Glycine max CYP34 – Peptidyl-prolyl cis-trans isomerase

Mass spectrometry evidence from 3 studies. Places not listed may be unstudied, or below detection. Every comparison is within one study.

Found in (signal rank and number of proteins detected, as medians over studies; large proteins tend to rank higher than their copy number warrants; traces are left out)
alternative protein food  #670 of 4300 (1 study)
seed  #820 of 3500 (1 study)
leaf  #1000 of 1900 (1 study)